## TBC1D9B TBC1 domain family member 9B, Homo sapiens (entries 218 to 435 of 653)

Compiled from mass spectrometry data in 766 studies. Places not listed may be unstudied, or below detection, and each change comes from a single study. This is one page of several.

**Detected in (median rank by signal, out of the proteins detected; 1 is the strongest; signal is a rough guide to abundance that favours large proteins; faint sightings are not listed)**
• LS1034 cells	no. 2900 of 7900 (1 study)
• MO3.13 cells	no. 1800 of 3200 (1 study)
• endothelial colony forming cells	no. 3000 of 8300 (1 study)
• SW1990 cells	no. 2700 of 7000 (1 study)
• HCT-15 cells	no. 2400 of 5400 (1 study)
• breast	no. 2700 of 6600 (2 studies, 2600 to 2800)
• platelets	no. 2000 of 3500 (4 studies, 1600 to 2400)
• HLE-B3 cells	no. 2300 of 4600 (1 study)
• HFFF-TERT fibroblasts	no. 2700 of 6900 (2 studies, 1900 to 3500)
• HFFF-TERT fibroblasts (Homo sapiens with Vaccinia virus)	no. 2800 of 6900 (2 studies, 1900 to 3600)
• MEL202 R625G-DEG cells	no. 2900 of 7900 (1 study)
• HAP1 cells	no. 2800 of 7100 (9 studies, middle half 2400 to 3500)
• bone marrow mesenchymal stromal cells	no. 2300 of 4800 (2 studies, 2000 to 2600)
• HBEC3-KT cells	no. 2300 of 4600 (1 study)
• dental pulp stem cells	no. 2200 of 4400 (1 study)
• hepatocyte spheroids	no. 1900 of 3400 (2 studies, 1600 to 2200)
• PSN1 cells	no. 3200 of 8900 (1 study)
• cerebellum	no. 2000 of 3500 (2 studies, 1900 to 2100)
• iPSC-derived cortical neurons	no. 2500 of 5500 (2 studies, 1900 to 3000)
• iPSC-derived astrocytes	no. 2800 of 6800 (4 studies, 1900 to 3400)
• leukemic stem/progenitor cells	no. 3000 of 7800 (1 study)
• A673 cells	no. 2600 of 5900 (2 studies, 2500 to 2700)
• SNU-387 cells	no. 2700 of 6300 (2 studies, 2600 to 2800)
• A549 cells (Homo sapiens with Severe acute respiratory syndrome coronavirus 2)	no. 2600 of 6000 (2 studies, 2600 to 2700)
• RCC4 cells	no. 2700 of 6300 (1 study)
• Calu-3 cells	no. 3000 of 7400 (2 studies, 2600 to 3300)
• blood neutrophils	no. 2100 of 3900 (6 studies, 770 to 2500)
• HT-29 cells	no. 3100 of 8300 (4 studies, 520 to 3800)
• A549 cells	no. 2900 of 7100 (20 studies, middle half 2700 to 3100)
• peripheral blood leukocytes	no. 2200 of 4100 (1 study)
• brainstem	no. 2200 of 4000 (1 study)
• circulating osteoprogenitor cells	no. 1800 of 2900 (1 study)
• JJN-3 cells	no. 3200 of 8400 (1 study)
• kidney cortex	no. 2700 of 6200 (1 study)
• umbilical vein endothelial cells	no. 2700 of 5900 (3 studies, 2600 to 3400)
• SKOV3-IP1 cells	no. 2800 of 6300 (1 study)
• occipital cortex	no. 2100 of 3800 (1 study)
• PC-3 cells	no. 2900 of 6900 (7 studies, 2100 to 4800)
• KM12C cells	no. 2900 of 6800 (1 study)
• fibroblasts	no. 2900 of 6800 (5 studies, 1300 to 5000)
• 1BR3-hTERT cells	no. 3000 of 7400 (1 study)
• OVSAHO cells	no. 2500 of 5000 (1 study)
• SK-BR-3 cells	no. 2600 of 5700 (2 studies, 1400 to 3800)
• skeletal muscle	no. 2300 of 4200 (3 studies, 1100 to 3100)
• germinal vesicle oocytes	no. 2700 of 6000 (1 study)
• pancreatic stroma	no. 2600 of 5300 (1 study)
• glioma stem cells	no. 3300 of 8500 (2 studies, 2800 to 3700)
• WaGa cells (Homo sapiens with Merkel cell polyomavirus)	no. 2300 of 4200 (1 study)
• blastocyst	no. 2700 of 5800 (1 study)
• HCT116 cells	no. 2900 of 6700 (18 studies, middle half 2500 to 3200)
• aortic smooth muscle cells	no. 2600 of 5300 (1 study)
• low-grade serous ovarian carcinoma cell lines	no. 2600 of 5500 (1 study)
• COR-L24 cells	no. 3300 of 8500 (1 study)
• SW480 cells	no. 3100 of 7400 (6 studies, 2300 to 4300)
• embryoid bodies	no. 3100 of 7200 (1 study)
• HEK293T cells	no. 2900 of 6400 (26 studies, middle half 2200 to 3500)
• iPSC-derived neurons	no. 3000 of 6900 (5 studies, 2400 to 5300)
• bronchial epithelial cells (Homo sapiens with Severe acute respiratory syndrome-related coronavirus)	no. 2700 of 5400 (1 study)
• keratinocytes	no. 2300 of 4100 (2 studies, 2200 to 2500)
• THP-1 cells	no. 2800 of 5900 (11 studies, middle half 2600 to 3400)
• head and neck squamous cell carcinoma tumor	no. 3500 of 9200 (1 study)
• MOLM-13 cells	no. 3200 of 7600 (2 studies, 3100 to 3300)
• skull	no. 2100 of 3300 (1 study)
• OCI-AML5 cells	no. 2800 of 5900 (1 study)
• hepatocytes	no. 2400 of 4500 (5 studies, 1900 to 3600)
• U1 cells (Homo sapiens with Human immunodeficiency virus 1)	no. 2900 of 6400 (1 study)
• CHLA-266 cells	no. 1900 of 2700 (1 study)
• lung tumor	no. 2800 of 5700 (4 studies, 1300 to 3900)
• SCC13 cells	no. 2400 of 4400 (1 study)
• KM12SM cells	no. 3000 of 6700 (1 study)
• frontal cortex	no. 2400 of 4100 (3 studies, 2000 to 4000)
• SNU-C5 cells (Homo sapiens with Escherichia coli)	no. 3500 of 9100 (1 study)
• HCCLM3 cells	no. 2800 of 5800 (1 study)
• BT40 cells	no. 2500 of 4600 (1 study)
• T24 cells	no. 3300 of 7700 (2 studies, 2700 to 3800)
• HaCaT cells	no. 3400 of 8400 (3 studies, 2500 to 3600)
• femoral artery	no. 2200 of 3600 (1 study)
• liver metastasis	no. 3100 of 7000 (1 study)
• 1321N1 cells	no. 3900 of 11000 (1 study)
• pancreas	no. 3000 of 6300 (2 studies, 2900 to 3100)
• vertebra bone marrow	no. 2800 of 5400 (1 study)
• neutrophils	no. 2100 of 3200 (3 studies, 2000 to 2900)
• SUM159PT cells	no. 2900 of 6000 (4 studies, 1600 to 3100)
• KGN cells	no. 2500 of 4600 (2 studies, 1900 to 3200)
• ME-1 cells	no. 2900 of 5800 (1 study)
• microglia	no. 3200 of 7200 (1 study)
• Ishikawa cells	no. 3100 of 6800 (1 study)
• cerebral cortex	no. 2800 of 5600 (3 studies, 2700 to 3900)
• LGG275 astrocytoma cells	no. 2700 of 5300 (1 study)
• ovarian carcinoma	no. 2500 of 4400 (1 study)
• HK-2 cells (Homo sapiens with Severe acute respiratory syndrome coronavirus 2)	no. 2500 of 4300 (1 study)
• SNU-C5 cells	no. 3400 of 8000 (1 study)
• Jurkat cells	no. 3300 of 7500 (9 studies, middle half 2900 to 3500)
• NT2-D1 cells	no. 2700 of 4800 (1 study)
• liver spheroids	no. 2900 of 5900 (1 study)
• brain organoids (Homo sapiens with Oropouche virus)	no. 2800 of 5200 (1 study)
• intestinal organoid monolayers (Homo sapiens with microbial community)	no. 3000 of 6300 (1 study)
• anterior lens capsule	no. 2800 of 5500 (1 study)
• pancreatic cancer cells	no. 3200 of 7000 (2 studies, 2700 to 3800)
• CHME3 cells	no. 2400 of 3800 (1 study)
• esophagus	no. 3000 of 5900 (2 studies, 2500 to 3400)
• HMy2.C1R cells	no. 3400 of 7700 (1 study)
• oral squamous cell carcinoma	no. 2600 of 4600 (1 study)
• embryonic stem cells	no. 3700 of 9000 (3 studies, 3500 to 3800)
• MD55A3 cells	no. 3400 of 7700 (1 study)
• MIA PaCa-2 cells	no. 3000 of 6100 (8 studies, middle half 2400 to 3700)
• low-grade serous ovarian cancer cells	no. 2300 of 3400 (1 study)
• HPAC cells	no. 3000 of 6100 (1 study)
• BLM cells	no. 3400 of 7700 (1 study)
• Caco-2 cells (Homo sapiens with Severe acute respiratory syndrome coronavirus 2)	no. 3100 of 6300 (2 studies)
• SK-MEL-147 cells	no. 3500 of 8000 (1 study)
• bronchial epithelial cells	no. 2600 of 4600 (2 studies, 2500 to 2800)
• lung microvascular endothelial cells	no. 2600 of 4600 (1 study)
• RERF-LC-KJ cells	no. 2200 of 3300 (1 study)
• MOLT-4 cells	no. 3100 of 6100 (1 study)
• Panc 10.05 cells	no. 2900 of 5500 (1 study)
• A375 cells	no. 3200 of 6500 (8 studies, middle half 2500 to 3600)
• THP-1 cells (Homo sapiens with Semliki Forest virus)	no. 2700 of 4900 (1 study)
• jejunal enteroids	no. 3200 of 6700 (1 study)
• LM3 cells	no. 2800 of 5300 (1 study)
• OCI-AML3 cells	no. 2800 of 5100 (2 studies, 2000 to 3600)
• HMEC-1 cells	no. 2300 of 3300 (1 study)
• HepG2 cells	no. 3400 of 7400 (14 studies, middle half 2300 to 3900)
• HFF-1 cells	no. 2900 of 5400 (3 studies, 2600 to 3200)
• peripheral blood AML blasts	no. 2900 of 5500 (1 study)
• bronchial epithelial cells (Homo sapiens with Severe acute respiratory syndrome coronavirus 2)	no. 2900 of 5400 (1 study)
• liver	no. 2700 of 4900 (15 studies, middle half 2300 to 3100)
• mobilized peripheral blood CD34+ cells	no. 3600 of 8300 (1 study)
• MM.1S cells	no. 3100 of 6400 (6 studies, 1900 to 4400)
• differentiated neurons	no. 2200 of 3200 (1 study)
• nasal mucosa	no. 2500 of 4000 (1 study)
• iPSC-derived midbrain dopaminergic neurons	no. 3200 of 6800 (2 studies, 3100 to 3400)
• KCNR cells	no. 3700 of 8700 (1 study)
• KYSE-270 cells	no. 3600 of 8300 (1 study)
• OKF6/TERT1 cells	no. 2600 of 4100 (1 study)
• coronary artery endothelial cells	no. 2800 of 4800 (2 studies, 2700 to 2800)
• A2780 cells	no. 3400 of 7300 (3 studies, 3000 to 4600)
• ML-2 cells	no. 3000 of 5800 (1 study)
• HEK293 cells	no. 3400 of 7100 (26 studies, middle half 2500 to 4000)
• temporal lobe	no. 2500 of 3800 (1 study)
• PNT1A cells	no. 2900 of 5300 (1 study)
• primary hepatocytes	no. 3000 of 5400 (2 studies, 2900 to 3000)
• lymphoma cell lines	no. 3900 of 9100 (1 study)
• peripheral blood leukemia cells	no. 3000 of 5600 (3 studies, 2800 to 3600)
• skin organoid epidermis	no. 3400 of 7100 (1 study)
• AML cells	no. 3100 of 5800 (4 studies, 2100 to 4600)
• kidney	no. 2700 of 4500 (3 studies, 2600 to 2900)
• 293T cells (Homo sapiens with Severe acute respiratory syndrome coronavirus 2)	no. 3600 of 7600 (1 study)
• 293T cells	no. 3600 of 7600 (1 study)
• HL-60 cells	no. 3000 of 5500 (2 studies, 2300 to 3800)
• TIG-3 cells	no. 3300 of 6700 (1 study)
• SK-N-BE(2) cells	no. 3600 of 7600 (1 study)
• intermediate monocytes	no. 2600 of 4100 (1 study)
• U2OS cells	no. 3500 of 7200 (8 studies, middle half 3200 to 3800)
• UT-7 cells	no. 3200 of 5900 (1 study)
• monocytes	no. 2600 of 3900 (1 study)
• T-ALL cells	no. 3600 of 7500 (1 study)
• colorectal cancer organoids	no. 3300 of 6300 (2 studies, 2400 to 4200)
• limbal epithelial stem cells	no. 2700 of 4100 (1 study)
• right atrium	no. 3000 of 5200 (1 study)
• parietal cortex	no. 2500 of 3700 (1 study)
• Kasumi-1 cells	no. 2800 of 4500 (3 studies, 2700 to 3200)
• iPSC-derived cardiac cells	no. 3400 of 6800 (1 study)
• RPE1 cells	no. 3000 of 5100 (2 studies, 2700 to 3300)
• aortic valve	no. 2600 of 3800 (1 study)
• thyroid gland	no. 2700 of 4100 (2 studies, 2600 to 2800)
• NCI-H1975 cells	no. 3700 of 7900 (1 study)
• U-937 cells	no. 3400 of 6400 (3 studies, 2400 to 4000)
• Mast97 cells	no. 3900 of 8700 (1 study)
• JHOC-5 cells	no. 3500 of 6900 (2 studies, 3200 to 3800)
• stem cell-derived cardiomyocyte aggregates	no. 2700 of 4000 (1 study)
• BJ-5ta cells	no. 3400 of 6400 (1 study)
• EOL-1 cells	no. 3200 of 5900 (1 study)
• Flp-In 293 cells	no. 3700 of 7700 (1 study)
• bile duct	no. 2900 of 4600 (1 study)
• SEM cells	no. 3800 of 8100 (1 study)
• MM6 cells	no. 3300 of 5900 (1 study)
• K562 cells	no. 3600 of 7300 (12 studies, middle half 2700 to 4500)
• colon mucosa	no. 2900 of 4600 (2 studies, 2700 to 3100)
• iPSC-derived midbrain progenitor cells	no. 3500 of 6700 (1 study)
• colon goblet cells	no. 3500 of 6800 (1 study)
• carotid atherosclerotic plaque	no. 2900 of 4400 (1 study)
• colon	no. 3200 of 5600 (2 studies, 2800 to 3600)
• pelvis	no. 3200 of 5400 (1 study)
• HMC3 cells	no. 3900 of 8200 (1 study)
• SCaBER cells	no. 3200 of 5400 (1 study)
• AMO-1 cells	no. 3200 of 5300 (1 study)
• prostate cancer cells	no. 4000 of 8400 (2 studies, 3400 to 4600)
• SKM-1 cells	no. 3400 of 6000 (1 study)
• Mono-Mac-6 cells	no. 3400 of 6000 (1 study)
• HPAF-II cells	no. 3100 of 4900 (1 study)
• IGROV1 cells	no. 3200 of 5200 (1 study)
• vertebra	no. 3300 of 5700 (1 study)
• CD8+ CAR-T cells	no. 3500 of 6400 (1 study)
• HEK293 Flp-In cells	no. 4100 of 8400 (1 study)
• Capan-2 cells	no. 3100 of 4900 (1 study)
• iPSC-derived dopaminergic neurons	no. 4200 of 8800 (1 study)
• Flp-In T-REx 293 cells	no. 4100 of 8300 (1 study)
• WM239A cells	no. 3800 of 7200 (1 study)
• NCI-H292 cells	no. 3500 of 6000 (1 study)
• induced pluripotent stem cells	no. 4000 of 7800 (10 studies, middle half 3200 to 4400)
• EA.hy926 cells	no. 4000 of 7900 (2 studies, 3600 to 4500)
• SW620 cells	no. 3900 of 7300 (2 studies, 3700 to 4000)
• neural stem cells	no. 4200 of 8400 (2 studies, 3800 to 4500)
• MAST109 cells	no. 4200 of 8700 (1 study)
• bladder cancer cell lines	no. 3200 of 4900 (1 study)
• transplanted colon organoids	no. 3100 of 4700 (1 study)
• AGS cells	no. 3700 of 6500 (2 studies)
• colorectal tumor	no. 3600 of 6100 (3 studies, 2800 to 4000)
• Huh7 cells (Homo sapiens with Severe acute respiratory syndrome coronavirus 2)	no. 4000 of 7600 (1 study)
• naive T cells	no. 3400 of 5400 (1 study)
• cancer cell lines	no. 3800 of 6900 (2 studies, 3000 to 4700)
• MEG-01 cells	no. 3900 of 7300 (2 studies, 3900 to 4000)
• OCI-AML2 cells	no. 3300 of 5200 (2 studies, 3100 to 3600)
• A549 cells (Homo sapiens with Human adenovirus C serotype 5)	no. 3500 of 5600 (1 study)
• T-REx-293 cells	no. 4400 of 8900 (1 study)
• colon cancer cells	no. 3600 of 6100 (1 study)
• 22Rv1 cells	no. 3700 of 6300 (4 studies, 2600 to 3900)